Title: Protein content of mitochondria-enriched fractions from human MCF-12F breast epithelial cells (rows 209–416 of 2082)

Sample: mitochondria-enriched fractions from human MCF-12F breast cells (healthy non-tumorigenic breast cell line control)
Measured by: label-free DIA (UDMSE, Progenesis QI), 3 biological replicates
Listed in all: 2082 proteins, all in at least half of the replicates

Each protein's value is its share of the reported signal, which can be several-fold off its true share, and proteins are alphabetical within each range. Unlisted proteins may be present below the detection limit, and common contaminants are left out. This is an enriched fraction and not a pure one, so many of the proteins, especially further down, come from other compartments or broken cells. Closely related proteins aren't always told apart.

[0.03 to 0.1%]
Alpha-2-macroglobulin-like protein 1 (A2ML1): usual location: secreted; ATP-binding cassette sub-family A member 6 (ABCA6): usual location: Golgi; Medium-chain specific acyl-CoA dehydrogenase, mitochondrial (ACADM): usual location: mitochondrion; Very long-chain specific acyl-CoA dehydrogenase, mitochondrial (ACADVL): usual location: mitochondrion; Fatty acid CoA ligase Acsl3 (ACSL3): usual location: mitochondrion and peroxisome; Beta-actin-like protein 2 (ACTBL2): usual location: cytoplasm and cytoskeleton; Alpha-actinin-4 (ACTN4): usual location: nucleus and cytoplasm; Adenylate cyclase type 6 (ADCY6): usual location: cell membrane and cell projection; Anterior gradient protein 2 homolog (AGR2): usual location: secreted and endoplasmic reticulum; Delta-1-pyrroline-5-carboxylate synthase (ALDH18A1): usual location: mitochondrion; Centrosome-associated protein ALMS1 (ALMS1): usual location: cytoplasm and cytoskeleton; Putative ankyrin repeat domain-containing protein 20A12 pseudogene (ANKRD20A12P).
AP-2 complex subunit alpha-1 (AP2A1): usual location: cell membrane and membrane; AP-2 complex subunit mu (AP2M1): usual location: cell membrane and membrane; Histone-lysine N-methyltransferase ASH1L (ASH1L): usual location: nucleus and cell junction; Aspartyl/asparaginyl beta-hydroxylase (ASPH): usual location: endoplasmic reticulum and sarcoplasmic reticulum membrane; Atlastin-3 (ATL3): usual location: endoplasmic reticulum; Sarcoplasmic/endoplasmic reticulum calcium ATPase 1 (ATP2A1): usual location: endoplasmic reticulum and sarcoplasmic reticulum membrane; ATP synthase F(1) complex subunit gamma, mitochondrial (ATP5F1C): usual location: mitochondrion; ATP synthase peripheral stalk subunit OSCP, mitochondrial (ATP5PO): usual location: mitochondrion; Barrier-to-autointegration factor (BANF1/TEX30): usual location: nucleus and chromosome; Bridge-like lipid transfer protein family member 3A (BLTP3A): usual location: late endosome; Basigin (BSG): usual location: melanosome and cell membrane; BTB/POZ domain-containing protein 7 (BTBD7): usual location: nucleus.
Caldesmon (CALD1): usual location: cytoplasm and cytoskeleton; Calmodulin-3 (CALM3/CALM1/CALM2): usual location: cytoplasm and cytoskeleton; Caprin-1 (CAPRIN1): usual location: cytoplasm and cytoplasmic ribonucleoprotein granule; F-actin-capping protein subunit alpha-1 (CAPZA1): usual location: cytoplasm and cytoskeleton; Caveolin-1 (CAV1/CAV3): usual location: Golgi and cell membrane; Coiled-coil domain-containing protein 171 (CCDC171); Cyclin-dependent kinase 13 (CDK13): usual location: nucleus; Centrosomal protein of 192 kDa (CEP192): usual location: cytoplasm and cytoskeleton; Cytoskeleton-associated protein 4 (CKAP4): usual location: endoplasmic reticulum and cell membrane; Polyribonucleotide 5'-hydroxyl-kinase Clp1 (CLP1): usual location: nucleus; Contactin-associated protein-like 3B (CNTNAP3B): usual location: membrane; Collagen alpha-1(XVII) chain (COL17A1): usual location: cell junction and hemidesmosome.
Collagen alpha-5(VI) chain (COL6A5): usual location: secreted and extracellular space; Coronin-1C (CORO1C): usual location: cell membrane and cell projection; Cytochrome c oxidase subunit 5B, mitochondrial (COX5B): usual location: mitochondrion; Cysteine and glycine-rich protein 1 (CSRP1): usual location: nucleus; Catenin alpha-2 (CTNNA2): usual location: cell membrane and cytoplasm; Cytochrome c1, heme protein, mitochondrial (CYC1): usual location: mitochondrion; Small ribosomal subunit protein mS29 (DAP3): usual location: mitochondrion; Netrin receptor DCC (DCC): usual location: membrane; Sphingolipid delta(4)-desaturase DES1 (DEGS1): usual location: mitochondrion and endoplasmic reticulum; ATP-dependent RNA helicase DHX8 (DHX8): usual location: nucleus; ATP-dependent RNA helicase A (DHX9): usual location: nucleus and nucleoplasm; Protein diaphanous homolog 3 (DIAPH3): usual location: cytoplasm and nucleus.
Dihydrolipoyllysine-residue acetyltransferase component of pyruvate dehydrogenase complex, mitochondrial (DLAT): usual location: mitochondrion; DmX-like protein 1 (DMXL1); Dynein axonemal heavy chain 10 (DNAH10): usual location: cytoplasm and cytoskeleton; Dynein axonemal heavy chain 17 (DNAH17): usual location: cytoplasm and cytoskeleton; Dynein axonemal heavy chain 7 (DNAH7): usual location: cytoplasm and cytoskeleton; Desmoplakin (DSP): usual location: cell junction and desmosome; Enhancer of mRNA-decapping protein 4 (EDC4): usual location: cytoplasm and p-body; Erythroid differentiation-related factor 1 (EDRF1): usual location: nucleus; Elongation factor 1-alpha 2 (EEF1A2): usual location: endoplasmic reticulum; Elongation factor 1-beta (EEF1B2); Prolyl hydroxylase EGLN2 (EGLN2): usual location: nucleus; Endosome/lysosome-associated apoptosis and autophagy regulator 1 (ELAPOR1): usual location: cell membrane and late endosome membrane.
Protein FAM221B (FAM221B); Protein FAM83H (FAM83H): usual location: cytoplasm and cytoskeleton; Fatty acid synthase (FASN): usual location: cytoplasm and melanosome; Protocadherin Fat 2 (FAT2): usual location: cell membrane and cell junction; Protocadherin Fat 4 (FAT4): usual location: membrane; RNA-binding protein FUS (FUS): usual location: nucleus; Glutamate dehydrogenase 2, mitochondrial (GLUD2): usual location: mitochondrion; Guanine nucleotide-binding protein subunit beta-4 (GNB4); Guanine nucleotide-binding protein G(I)/G(S)/G(O) subunit gamma-12 (GNG12): usual location: cell membrane; Aspartate aminotransferase, mitochondrial (GOT2): usual location: mitochondrion and cell membrane; Glycerol-3-phosphate dehydrogenase, mitochondrial (GPD2): usual location: mitochondrion; G-protein-signaling modulator 1 (GPSM1): usual location: cytoplasm and cytosol.
GREB1-like protein (GREB1L): usual location: membrane; GrpE protein homolog 1, mitochondrial (GRPEL1): usual location: mitochondrion; Histone H1.2 (H1-2/H1-3/H1-1/…): usual location: nucleus and chromosome; Histone H1.4 (H1-4): usual location: nucleus and chromosome; Histone H1.5 (H1-5): usual location: nucleus and chromosome; Histone H2B type 2-K1 (H2BK1): usual location: chromosome and nucleus; Probable E3 ubiquitin-protein ligase HERC1 (HERC1): usual location: membrane and cytoplasm; Hemicentin-2 (HMCN2): usual location: secreted and extracellular space; High mobility group protein HMG-I/HMG-Y (HMGA1): usual location: nucleus and chromosome; High mobility group protein HMGI-C (HMGA2): usual location: nucleus; Non-histone chromosomal protein HMG-17 (HMGN2): usual location: nucleus and cytoplasm; Heterogeneous nuclear ribonucleoprotein U (HNRNPU): usual location: nucleus and chromosome.
Heat shock protein HSP 90-alpha (HSP90AA1): usual location: nucleus and cytoplasm; Heat shock 70 kDa protein 1A (HSPA1A/HSPA1B): usual location: cytoplasm and nucleus; Hydrocephalus-inducing protein homolog (HYDIN): usual location: cell projection and cilium; Isoleucine--tRNA ligase, mitochondrial (IARS2): usual location: mitochondrion; Isocitrate dehydrogenase [NAD] subunit alpha, mitochondrial (IDH3A): usual location: mitochondrion; MICOS complex subunit MIC60 (IMMT): usual location: mitochondrion; Inositol 1,4,5-trisphosphate-gated calcium channel ITPR2 (ITPR2): usual location: endoplasmic reticulum and cytoplasmic vesicle; KAT8 regulatory NSL complex subunit 1 (KANSL1): usual location: nucleus and chromosome; Katanin-interacting protein (KATNIP): usual location: cytoplasm and cytoskeleton; Protein KHNYN (KHNYN); Kinesin-like protein KIF13B (KIF13B): usual location: cytoplasm and cytoskeleton; Kinesin-like protein KIF1A (KIF1A): usual location: cytoplasm and cytoskeleton.
Keratin, type II cytoskeletal 8 (KRT8): usual location: cytoplasm and nucleus; LIM domain and actin-binding protein 1 (LIMA1): usual location: cytoplasm and cell junction; Leucine-rich repeat-containing protein 59 (LRRC59): usual location: microsome membrane and endoplasmic reticulum; Core histone macro-H2A.1 (MACROH2A1): usual location: nucleus and chromosome; MAM and LDL-receptor class A domain-containing protein 1 (MALRD1): usual location: cytoplasmic vesicle membrane; Mitogen-activated protein kinase kinase kinase 19 (MAP3K19); Myristoylated alanine-rich C-kinase substrate (MARCKS): usual location: cell membrane and cytoplasm; Microtubule-associated serine/threonine-protein kinase 4 (MAST4): usual location: cytoplasm; Multiple C2 and transmembrane domain-containing protein 2 (MCTP2): usual location: membrane; Malate dehydrogenase, cytoplasmic (MDH1): usual location: cytoplasm and cytosol; Pyrin (MEFV): usual location: cytoplasm and cytoskeleton; Glutathione S-transferase 3, mitochondrial (MGST3): usual location: mitochondrion.
MICOS complex subunit MIC13 (MICOS13): usual location: mitochondrion; Mitotic interactor and substrate of PLK1 (MISP): usual location: cell junction and focal adhesion; Large ribosomal subunit protein mL39 (MRPL39): usual location: mitochondrion; Large ribosomal subunit protein mL65 (MRPS30): usual location: mitochondrion; Moesin (MSN/ADAMTS20): usual location: cell membrane and cytoplasm; C-1-tetrahydrofolate synthase, cytoplasmic (MTHFD1): usual location: cytoplasm; Putative uncharacterized protein MYH16 (MYH16); Unconventional myosin-Ic (MYO1C): usual location: cytoplasm and nucleus; Myosin-IIIa (MYO3A): usual location: cytoplasm and cytoskeleton; Neuron navigator 1 (NAV1): usual location: cytoplasm and cytoskeleton; Kinetochore protein NDC80 homolog (NDC80): usual location: nucleus and chromosome; NADH dehydrogenase [ubiquinone] iron-sulfur protein 8, mitochondrial (NDUFS8): usual location: mitochondrion.
NADH dehydrogenase [ubiquinone] flavoprotein 1, mitochondrial (NDUFV1): usual location: mitochondrion; Na(+)/H(+) exchange regulatory cofactor NHE-RF1 (NHERF1): usual location: cytoplasm and apical cell membrane; Nucleolar protein 10 (NOL10): usual location: nucleus and nucleolus; Nucleolar protein 56 (NOP56): usual location: nucleus and nucleolus; Nucleophosmin (NPM1): usual location: nucleus and nucleolus; Sterol-4-alpha-carboxylate 3-dehydrogenase, decarboxylating (NSDHL): usual location: endoplasmic reticulum and lipid droplet; Nuclear pore membrane glycoprotein 210 (NUP210): usual location: nucleus and nuclear pore complex; Dynamin-like GTPase OPA1, mitochondrial (OPA1): usual location: mitochondrion; Propionyl-CoA carboxylase beta chain, mitochondrial (PCCB): usual location: mitochondrion; High affinity cAMP-specific and IBMX-insensitive 3',5'-cyclic phosphodiesterase 8A (PDE8A); Protein disulfide-isomerase A4 (PDIA4): usual location: endoplasmic reticulum and melanosome; Protein disulfide-isomerase A6 (PDIA6): usual location: endoplasmic reticulum and cell membrane.
Pyruvate kinase PKM (PKM): usual location: cytoplasm and nucleus; Puratrophin-1 (PLEKHG4); Perilipin-5 (PLIN5): usual location: lipid droplet and cytoplasm; Plexin-B2 (PLXNB2): usual location: cell membrane; Serine/threonine-protein phosphatase PP1-gamma catalytic subunit (PPP1CC/PPP1CA/PPP1CB): usual location: cytoplasm and nucleus; PR domain-containing protein 11 (PRDM11): usual location: nucleus and cytoplasm; Protein kinase C beta type (PRKCB): usual location: cytoplasm and nucleus; DNA-dependent protein kinase catalytic subunit (PRKDC): usual location: nucleus and nucleolus; Receptor-type tyrosine-protein phosphatase F (PTPRF): usual location: membrane; Receptor-type tyrosine-protein phosphatase mu (PTPRM): usual location: cell membrane; GTP-binding nuclear protein Ran (RAN): usual location: nucleus and cytoplasm; Retinoblastoma-associated protein (RB1): usual location: nucleus and cytoplasm.
Protein RCC2 (RCC2): usual location: nucleus and nucleolus; Mitochondrial Rho GTPase 2 (RHOT2): usual location: mitochondrion; Large ribosomal subunit protein uL1 (RPL10A): usual location: cytoplasm; Large ribosomal subunit protein eL13 (RPL13): usual location: cytoplasm; Large ribosomal subunit protein eL15 (RPL15): usual location: cytoplasm; Large ribosomal subunit protein uL3 (RPL3/RPL3L): usual location: nucleus and nucleolus; Large ribosomal subunit protein uL10 (RPLP0): usual location: nucleus and cytoplasm; Large ribosomal subunit protein P1 (RPLP1); Small ribosomal subunit protein uS15 (RPS13): usual location: cytoplasm and nucleus; Small ribosomal subunit protein eS27 (RPS27): usual location: cytoplasm and nucleus; Small ribosomal subunit protein eS1 (RPS3A): usual location: cytoplasm and nucleus; Ribosomal protein S6 kinase alpha-6 (RPS6KA6): usual location: cytoplasm and cytosol.
Ribosome-binding protein 1 (RRBP1): usual location: endoplasmic reticulum; Reticulon-4 (RTN4): usual location: endoplasmic reticulum and cell membrane; Run domain Beclin-1-interacting and cysteine-rich domain-containing protein (RUBCN): usual location: late endosome and lysosome; Sacsin (SACS): usual location: cytoplasm; Protein sidekick-2 (SDK2): usual location: cell membrane and synapse; Septin-11 (SEPTIN11): usual location: cytoplasm and cytoskeleton; Serpin H1 (SERPINH1): usual location: endoplasmic reticulum; Splicing factor 3A subunit 3 (SF3A3): usual location: nucleus; ADP/ATP translocase 1 (SLC25A4): usual location: mitochondrion and membrane; Solute carrier family 2, facilitated glucose transporter member 1 (SLC2A1): usual location: cell membrane and melanosome; Structural maintenance of chromosomes protein 4 (SMC4): usual location: nucleus and cytoplasm; Sperm protein associated with the nucleus on the X chromosome D (SPANXD/SPANXC): usual location: cytoplasm and nucleus.
Syntaxin-binding protein 5-like (STXBP5L): usual location: cytoplasm and cell membrane; Succinate--CoA ligase [GDP-forming] subunit beta, mitochondrial (SUCLG2): usual location: mitochondrion; Transcription elongation factor SPT6 (SUPT6H): usual location: nucleus; Surfeit locus protein 4 (SURF4): usual location: endoplasmic reticulum and Golgi; Rho GTPase-activating protein SYDE2 (SYDE2); Synaptotagmin-16 (SYT16); Teneurin-2 (TENM2): usual location: cell membrane and presynaptic cell membrane; Thyroglobulin (TG): usual location: secreted; Thrombospondin-2 (THBS2); Thrombospondin type-1 domain-containing protein 7A (THSD7A): usual location: cell membrane and cell projection; Rho guanine nucleotide exchange factor TIAM2 (TIAM2): usual location: cytoplasm and cell projection; Tight junction protein 2 (TJP2): usual location: cell junction and adherens junction.
Mitochondrial import receptor subunit TOM40 homolog (TOMM40): usual location: mitochondrion; Mitochondrial import receptor subunit TOM70 (TOMM70): usual location: mitochondrion; DNA topoisomerase 1 (TOP1): usual location: nucleus and nucleolus; Heat shock protein 75 kDa, mitochondrial (TRAP1): usual location: mitochondrion; Trafficking protein particle complex subunit 11 (TRAPPC11): usual location: Golgi; Transient receptor potential cation channel subfamily M member 1 (TRPM1): usual location: cell membrane and endoplasmic reticulum; Transient receptor potential cation channel subfamily M member 3 (TRPM3): usual location: cell membrane; Tetratricopeptide repeat protein 14 (TTC14); Tetratricopeptide repeat protein 6 (TTC6); Tubulin monoglutamylase TTLL4 (TTLL4): usual location: cytoplasm and cell projection; Tubulin alpha-1A chain (TUBA1A): usual location: cytoplasm and cytoskeleton; Tubulin alpha-3D chain (TUBA3D/TUBA3C): usual location: cytoplasm and cytoskeleton.
Twinfilin-2 (TWF2): usual location: cytoplasm and cytoskeleton; Uveal autoantigen with coiled-coil domains and ankyrin repeats (UACA): usual location: nucleus and cytoplasm; BRCA1-A complex subunit RAP80 (UIMC1): usual location: nucleus; Protein unc-13 homolog C (UNC13C): usual location: cytoplasm and membrane; Utrophin (UTRN): usual location: postsynaptic cell membrane and cytoplasm; Vasodilator-stimulated phosphoprotein (VASP): usual location: cytoplasm and cytoskeleton; Versican core protein (VCAN): usual location: secreted and extracellular space; Non-selective voltage-gated ion channel VDAC3 (VDAC3): usual location: mitochondrion and membrane; Intermembrane lipid transfer protein VPS13B (VPS13B): usual location: recycling endosome membrane and cytoplasmic vesicle; WD repeat domain phosphoinositide-interacting protein 2 (WIPI2): usual location: preautophagosomal structure membrane; Xin actin-binding repeat-containing protein 1 (XIRP1): usual location: cell junction and adherens junction; X-ray repair cross-complementing protein 6 (XRCC6): usual location: nucleus and chromosome.
YLP motif-containing protein 1 (YLPM1): usual location: nucleus; 14-3-3 protein gamma (YWHAG): usual location: cytoplasm and cytosol; 14-3-3 protein zeta/delta (YWHAZ): usual location: cytoplasm and melanosome; Zinc finger protein 644 (ZNF644): usual location: nucleus.